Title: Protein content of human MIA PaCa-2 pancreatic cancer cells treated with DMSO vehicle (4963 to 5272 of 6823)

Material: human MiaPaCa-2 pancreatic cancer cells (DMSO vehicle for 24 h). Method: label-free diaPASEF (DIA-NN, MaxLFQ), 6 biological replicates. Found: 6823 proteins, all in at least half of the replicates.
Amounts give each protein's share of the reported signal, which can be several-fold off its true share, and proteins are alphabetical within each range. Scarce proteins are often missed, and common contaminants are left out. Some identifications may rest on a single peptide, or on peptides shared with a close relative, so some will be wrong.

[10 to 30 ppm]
AAMDC (Mth938 domain-containing protein)
ABCC5 (ATP-binding cassette sub-family C member 5)
ABCD1 (ATP-binding cassette sub-family D member 1)
ACYP2 (Acylphosphatase-2)
ADGRG1 (Adhesion G-protein coupled receptor G1)
AFG2B (ATPase family gene 2 protein homolog B)
AGAP3 (Arf-GAP with GTPase, ANK repeat and PH domain-containing protein 3)
AGPAT3 (1-acyl-sn-glycerol-3-phosphate acyltransferase gamma)
ALAD (Delta-aminolevulinic acid dehydratase)
ALG13 (UDP-N-acetylglucosamine transferase subunit ALG13)
AMDHD2 (N-acetylglucosamine-6-phosphate deacetylase)
AMMECR1L/AMMECR1 (AMMECR1-like protein)
AMZ2 (Archaemetzincin-2)
ANGEL2 (Protein angel homolog 2)
AP1G2 (AP-1 complex subunit gamma-like 2)
AP4S1 (AP-4 complex subunit sigma-1)
APOBEC3F/APOBEC3B (DNA dC->dU-editing enzyme APOBEC-3F)
ARHGAP18 (Rho GTPase-activating protein 18)
ARID1A/ARID1B (AT-rich interactive domain-containing protein 1A)
ARID2 (AT-rich interactive domain-containing protein 2)
ARL6IP1 (ADP-ribosylation factor-like protein 6-interacting protein 1)
AS3MT (Arsenite methyltransferase)
ATN1 (Atrophin-1)
ATP11B (Phospholipid-transporting ATPase IF)
ATP6V1F (V-type proton ATPase subunit F)
BAD (Bcl2-associated agonist of cell death)
BAG1 (BAG family molecular chaperone regulator 1)
BAZ2A (Bromodomain adjacent to zinc finger domain protein 2A)
BCAS2 (Pre-mRNA-splicing factor SPF27)
BCR/ABR (Breakpoint cluster region protein)
BEND3 (BEN domain-containing protein 3)
BLTP3A (Bridge-like lipid transfer protein family member 3A)
BMP2K (BMP-2-inducible protein kinase)
BNIP2 (BCL2/adenovirus E1B 19 kDa protein-interacting protein 2)
BNIP3L/BNIP3 (BCL2/adenovirus E1B 19 kDa protein-interacting protein 3-like)
BRAF (Serine/threonine-protein kinase B-raf)
BRI3BP (BRI3-binding protein)
BSCL2 (Seipin)
BSDC1 (BSD domain-containing protein 1)
BTD (Biotinidase)
BUB1B (Mitotic checkpoint serine/threonine-protein kinase BUB1 beta)
C17orf75 (Protein Njmu-R1)
C3 (Complement C3)
C5orf22 (UPF0489 protein C5orf22)
C7orf25 (UPF0415 protein C7orf25)
CACUL1 (CDK2-associated and cullin domain-containing protein 1)
CALCOCO1 (Calcium-binding and coiled-coil domain-containing protein 1)
CAVIN3 (Caveolae-associated protein 3)
CCDC88A (Girdin)
CDC42SE2 (CDC42 small effector protein 2)
CDCA8 (Borealin)
CDK14/CDK16 (Cyclin-dependent kinase 14)
CDK16/CDK17 (Cyclin-dependent kinase 16)
CDK4 (Cyclin-dependent kinase 4)
CENPU (Centromere protein U)
CEP41 (Centrosomal protein of 41 kDa)
CES2 (Cocaine esterase)
CHCHD6 (MICOS complex subunit MIC25)
CHPF (Chondroitin sulfate synthase 2)
CLASRP (CLK4-associating serine/arginine rich protein)
CLGN (Calmegin)
CNOT4 (CCR4-NOT transcription complex subunit 4)
CNOT6L/CNOT6 (CCR4-NOT transcription complex subunit 6-like)
CNPY4 (Protein canopy homolog 4)
COG3 (Conserved oligomeric Golgi complex subunit 3)
COG8 (Conserved oligomeric Golgi complex subunit 8)
COMMD10 (COMM domain-containing protein 10)
COMMD9 (COMM domain-containing protein 9)
COMTD1 (Catechol O-methyltransferase domain-containing protein 1)
COQ7 (NADPH-dependent 3-demethoxyubiquinone 3-hydroxylase, mitochondrial)
CPNE2 (Copine-2)
CSNK1G1 (Casein kinase I isoform gamma-1)
DAP (Death-associated protein 1)
DAPK3 (Death-associated protein kinase 3)
DCP2 (m7GpppN-mRNA hydrolase)
DESI1 (Desumoylating isopeptidase 1)
DGKE (Diacylglycerol kinase epsilon)
DHDDS (Dehydrodolichyl diphosphate synthase complex subunit DHDDS)
DICER1 (Endoribonuclease Dicer)
DNAJB9 (DnaJ homolog subfamily B member 9)
DNAJC17 (DnaJ homolog subfamily C member 17)
DNAJC25 (DnaJ homolog subfamily C member 25)
DYM (Dymeclin)
E2F4 (Transcription factor E2F4)
ELL (RNA polymerase II elongation factor ELL)
ENG (Endoglin)
EPN3/EPN1 (Epsin-3)
ERF (ETS domain-containing transcription factor ERF)
ERN1 (Serine/threonine-protein kinase/endoribonuclease IRE1)
ETV1 (ETS translocation variant 1)
EXT1 (Exostosin-1)
FADS3 (Fatty acid desaturase 3)
FAM111B (Serine protease FAM111B)
FAM120B (Constitutive coactivator of peroxisome proliferator-activated receptor gamma)
FASTKD1 (FAST kinase domain-containing protein 1, mitochondrial)
FSD1 (Fibronectin type III and SPRY domain-containing protein 1)
FYCO1 (FYVE and coiled-coil domain-containing protein 1)
GALNT12 (Polypeptide N-acetylgalactosaminyltransferase 12)
GDE1 (Glycerophosphodiester phosphodiesterase 1)
GINM1 (Glycoprotein integral membrane protein 1)
GJC1 (Gap junction gamma-1 protein)
GPN3 (GPN-loop GTPase 3)
GRK6 (G protein-coupled receptor kinase 6)
HACD1 (Very-long-chain (3R)-3-hydroxyacyl-CoA dehydratase 1)
HAUS8 (HAUS augmin-like complex subunit 8)
HFE (Hereditary hemochromatosis protein)
HGH1 (Protein HGH1 homolog)
HIF1AN (Hypoxia-inducible factor 1-alpha inhibitor)
HIGD2A (HIG1 domain family member 2A, mitochondrial)
HIKESHI (Protein Hikeshi)
HIRA (Protein HIRA)
HPR (Haptoglobin-related protein)
IAH1 (Isoamyl acetate-hydrolyzing esterase 1 homolog)
IFNGR1 (Interferon gamma receptor 1)
IFT74 (Intraflagellar transport protein 74 homolog)
INPP1 (Inositol polyphosphate 1-phosphatase)
IQGAP3 (Ras GTPase-activating-like protein IQGAP3)
IREB2 (Iron-responsive element-binding protein 2)
IRF2BP2 (Interferon regulatory factor 2-binding protein 2)
ITGA5 (Integrin alpha-5)
ITGA6 (Integrin alpha-6)
IVNS1ABP (Influenza virus NS1A-binding protein)
KANK2 (KN motif and ankyrin repeat domain-containing protein 2)
KATNA1 (Katanin p60 ATPase-containing subunit A1)
KATNB1 (Katanin p80 WD40 repeat-containing subunit B1)
KIFC1 (Kinesin-like protein KIFC1)
KLF5 (Krueppel-like factor 5)
KLHDC4 (Kelch domain-containing protein 4)
LEMD3 (Inner nuclear membrane protein Man1)
LIAT1 (Protein LIAT1)
LIG4 (DNA ligase 4)
LMBRD1 (Lysosomal cobalamin transport escort protein LMBD1)
LPGAT1 (Acyl-CoA:lysophosphatidylglycerol acyltransferase 1)
LRCH4 (Leucine-rich repeat and calponin homology domain-containing protein 4)
LRRC8A (Volume-regulated anion channel subunit LRRC8A)
LSM5 (U6 snRNA-associated Sm-like protein LSm5)
MAFG (Transcription factor MafG)
MAN2B1 (Lysosomal alpha-mannosidase)
MANEAL (Glycoprotein endo-alpha-1,2-mannosidase-like protein)
MAPK8/MAPK9 (Mitogen-activated protein kinase 8)
MAPKAPK2/MAPKAPK3 (MAP kinase-activated protein kinase 2)
MAPRE3 (Microtubule-associated protein RP/EB family member 3)
MARCKSL1 (MARCKS-related protein)
MED20 (Mediator of RNA polymerase II transcription subunit 20)
METTL14 (N(6)-adenosine-methyltransferase non-catalytic subunit METTL14)
MLKL (Mixed lineage kinase domain-like protein)
MLST8 (Target of rapamycin complex subunit LST8)
MOB2 (MOB kinase activator 2)
MPV17L (Mpv17-like protein)
MRM2 (rRNA methyltransferase 2, mitochondrial)
MRPS18C (Small ribosomal subunit protein bS18m)
MTHFS (5-formyltetrahydrofolate cyclo-ligase)
MTM1 (Myotubularin)
MTMR1 (Phosphatidylinositol-3-phosphate phosphatase MTMR1)
MTMR12 (Myotubularin-related protein 12)
MTPN (Myotrophin)
MYO5A (Unconventional myosin-Va)
MZT2B/MZT2A (Mitotic-spindle organizing protein 2B)
NADSYN1 (Glutamine-dependent NAD(+) synthetase)
NAV1 (Neuron navigator 1)
NES (Nestin)
NHEJ1 (Non-homologous end-joining factor 1)
NIPA1 (Magnesium transporter NIPA1)
NKAPD1 (Uncharacterized protein NKAPD1)
NLRX1 (NLR family member X1)
NR3C1 (Glucocorticoid receptor)
NSMAF (Protein FAN)
NSMCE4A (Non-structural maintenance of chromosomes element 4 homolog A)
NSUN6 (tRNA (cytosine(72)-C(5))-methyltransferase NSUN6)
NT5DC2 (5'-nucleotidase domain-containing protein 2)
NUDT15 (Nucleotide triphosphate diphosphatase NUDT15)
NUDT2 (Bis(5'-nucleosyl)-tetraphosphatase [asymmetrical])
NUDT4B/NUDT4 (Diphosphoinositol polyphosphate phosphohydrolase NUDT4B)
OASL (2'-5'-oligoadenylate synthase-like protein)
OSTF1 (Osteoclast-stimulating factor 1)
PALS1 (Protein PALS1)
PANK2/PANK3 (Pantothenate kinase 2, mitochondrial)
PAXBP1 (PAX3- and PAX7-binding protein 1)
PAXX (Protein PAXX)
PCCA (Propionyl-CoA carboxylase alpha chain, mitochondrial)
PECR (Peroxisomal trans-2-enoyl-CoA reductase)
PHF10 (PHD finger protein 10)
PHF20 (PHD finger protein 20)
PHKA1 (Phosphorylase b kinase regulatory subunit alpha, skeletal muscle isoform)
PHYH (Phytanoyl-CoA dioxygenase, peroxisomal)
PI4KB (Phosphatidylinositol 4-kinase beta)
PIAS2 (E3 SUMO-protein ligase PIAS2)
PIGG (GPI ethanolamine phosphate transferase 2, catalytic subunit)
PIGK (GPI-anchor transamidase)
PIK3R1 (Phosphatidylinositol 3-kinase regulatory subunit alpha)
PIP4P2 (Type 2 phosphatidylinositol 4,5-bisphosphate 4-phosphatase)
PLEKHF1 (Pleckstrin homology domain-containing family F member 1)
PNKD (Probable thioesterase PNKD)
POLD3 (DNA polymerase delta subunit 3)
POLR3B (DNA-directed RNA polymerase III subunit RPC2)
POLR3E (DNA-directed RNA polymerase III subunit RPC5)
PPIL2 (RING-type E3 ubiquitin-protein ligase PPIL2)
PPP1R14B (Protein phosphatase 1 regulatory subunit 14B)
PRKAR2B (cAMP-dependent protein kinase type II-beta regulatory subunit)
PRMT7 (Protein arginine N-methyltransferase 7)
PRUNE1 (Exopolyphosphatase PRUNE1)
PSG1/PSG9 (Pregnancy-specific beta-1-glycoprotein 1)
PSME3IP1 (PSME3-interacting protein)
PXMP4 (Peroxisomal membrane protein 4)
QSOX1 (Sulfhydryl oxidase 1)
R3HDM1 (R3H domain-containing protein 1)
RAB39A/RAB39B (Ras-related protein Rab-39A)
RAB3IL1 (Guanine nucleotide exchange factor for Rab-3A)
RALGAPB (Ral GTPase-activating protein subunit beta)
RAP2C (Ras-related protein Rap-2c)
RBCK1 (RanBP-type and C3HC4-type zinc finger-containing protein 1)
RBM24 (RNA-binding protein 24)
RBMS2 (RNA-binding motif, single-stranded-interacting protein 2)
REPIN1 (DNA-binding protein REPIN1)
RETREG2 (Reticulophagy regulator 2)
RIGI (Antiviral innate immune response receptor RIG-I)
RNASEH1 (Ribonuclease H1)
RNF13 (E3 ubiquitin-protein ligase RNF13)
RNF181 (E3 ubiquitin-protein ligase RNF181)
RPS6KA4 (Ribosomal protein S6 kinase alpha-4)
RPUSD2 (Pseudouridylate synthase RPUSD2)
RRN3 (RNA polymerase I-specific transcription initiation factor RRN3)
RSPRY1 (RING finger and SPRY domain-containing protein 1)
RTF2 (Replication termination factor 2)
SCRN3 (Secernin-3)
SDE2 (Splicing regulator SDE2)
SELENOK (Selenoprotein K)
SENP1 (Sentrin-specific protease 1)
SEPHS2 (Selenide, water dikinase 2)
SFN (14-3-3 protein sigma)
SFXN3/SFXN1 (Sideroflexin-3)
SIRT2 (NAD-dependent protein deacetylase sirtuin-2)
SLAIN2 (SLAIN motif-containing protein 2)
SLC19A1 (Reduced folate transporter)
SLC30A9 (Proton-coupled zinc antiporter SLC30A9, mitochondrial)
SLC39A1 (Zinc transporter ZIP1)
SLC44A1 (Choline transporter-like protein 1)
SLC6A6 (Sodium- and chloride-dependent taurine transporter)
SMAD5 (Mothers against decapentaplegic homolog 5)
SMARCAD1 (SWI/SNF-related matrix-associated actin-dependent regulator of chromatin subfamily A containing DEAD/H box 1)
SMARCD3/SMARCD2/SMARCD1 (SWI/SNF-related matrix-associated actin-dependent regulator of chromatin subfamily D member 3)
SMG6 (Telomerase-binding protein EST1A)
SMPD1 (Sphingomyelin phosphodiesterase)
SP1 (Transcription factor Sp1)
SP3 (Transcription factor Sp3)
SPATA20 (Spermatogenesis-associated protein 20)
SPDL1 (Protein Spindly)
SPECC1 (Cytospin-B)
SPEN (Msx2-interacting protein)
SPTB/SPTBN1 (Spectrin beta chain, erythrocytic)
STARD9 (StAR-related lipid transfer protein 9)
STAU2 (Double-stranded RNA-binding protein Staufen homolog 2)
STK11IP (Serine/threonine-protein kinase 11-interacting protein)
STK32C (Serine/threonine-protein kinase 32C)
STX16 (Syntaxin-16)
STX17 (Syntaxin-17)
TAF6L (TAF6-like RNA polymerase II p300/CBP-associated factor-associated factor 65 kDa subunit 6L)
TBC1D24 (TBC1 domain family member 24)
TEAD1 (Transcriptional enhancer factor TEF-1)
TENT4B (Terminal nucleotidyltransferase 4B)
TGFBRAP1 (Transforming growth factor-beta receptor-associated protein 1)
TJAP1 (Tight junction-associated protein 1)
TK1 (Thymidine kinase, cytosolic)
TMCC1 (Transmembrane and coiled-coil domains protein 1)
TMEM126B (Complex I assembly factor TMEM126B, mitochondrial)
TMEM131 (Transmembrane protein 131)
TMEM161A (Transmembrane protein 161A)
TMEM161B (Transmembrane protein 161B)
TMEM184C (Transmembrane protein 184C)
TMEM40 (Transmembrane protein 40)
TMX4 (Thioredoxin-related transmembrane protein 4)
TNFRSF10D (Tumor necrosis factor receptor superfamily member 10D)
TOR3A (Torsin-3A)
TRAPPC9 (Trafficking protein particle complex subunit 9)
TREX1 (Three-prime repair exonuclease 1)
TRIM26 (Tripartite motif-containing protein 26)
TRIM38 (E3 ubiquitin-protein ligase TRIM38)
TRIM55 (Tripartite motif-containing protein 55)
TTC39B (Tetratricopeptide repeat protein 39B)
TTL (Tubulin--tyrosine ligase)
TUT7 (Terminal uridylyltransferase 7)
TWSG1 (Twisted gastrulation protein homolog 1)
TXNDC15 (Thioredoxin domain-containing protein 15)
UBAC1 (Ubiquitin-associated domain-containing protein 1)
UBE2R2 (Ubiquitin-conjugating enzyme E2 R2)
UBN2 (Ubinuclein-2)
UBR1 (E3 ubiquitin-protein ligase UBR1)
UBTD2/UBTD1 (Ubiquitin domain-containing protein 2)
UGCG (Ceramide glucosyltransferase)
UQCR11 (Cytochrome b-c1 complex subunit 10)
UQCRH (Cytochrome b-c1 complex subunit 6, mitochondrial)
USF1/USF2 (Upstream stimulatory factor 1)
USP12/USP46 (Ubiquitin carboxyl-terminal hydrolase 12)
USP16 (Ubiquitin carboxyl-terminal hydrolase 16)
USP32 (Ubiquitin carboxyl-terminal hydrolase 32)
USP48 (Ubiquitin carboxyl-terminal hydrolase 48)
UVRAG (UV radiation resistance-associated gene protein)
VANGL1 (Vang-like protein 1)
VPS50 (Syndetin)
WASHC3 (WASH complex subunit 3)
WDFY3 (WD repeat and FYVE domain-containing protein 3)
WDR41 (WD repeat-containing protein 41)
WIPI1 (WD repeat domain phosphoinositide-interacting protein 1)
YEATS2 (YEATS domain-containing protein 2)
ZCCHC9 (Zinc finger CCHC domain-containing protein 9)
ZFYVE1 (Zinc finger FYVE domain-containing protein 1)
ZNF217 (Zinc finger protein 217)
ZNRD2 (Protein ZNRD2)
ZWILCH (Protein zwilch homolog)
ZZEF1 (Zinc finger ZZ-type and EF-hand domain-containing protein 1)